== PER70, Peroxidase 70 in Zea mays [A5H452] ==

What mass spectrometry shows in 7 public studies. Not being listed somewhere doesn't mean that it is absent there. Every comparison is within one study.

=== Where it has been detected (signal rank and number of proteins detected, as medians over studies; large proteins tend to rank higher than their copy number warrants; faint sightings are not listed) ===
  root (Zea mays with Herbaspirillum seropedicae)	no. 270 of 1000 (1 study)
  root	no. 450 of 1600 (4 studies, 98 to 1800)

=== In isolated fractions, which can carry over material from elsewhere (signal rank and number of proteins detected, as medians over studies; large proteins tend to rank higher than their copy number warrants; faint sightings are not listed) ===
  root apoplast, apoplastic fluid	no. 180 of 1200 (1 study)
  root, soluble fraction	no. 180 of 1100 (1 study)

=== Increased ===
  drought (40% field capacity) vs ambient moisture (80% field capacity), both with autoclaved inoculum, in roots of greenhouse-grown maize plants inoculated with Andropogon virginicus soil rhizobiota: 2× (n=3)
  live vs autoclaved Andropogon inoculum, both under ambient moisture, in roots of greenhouse-grown maize plants inoculated with Andropogon virginicus soil rhizobiota: 4.7× (n=3)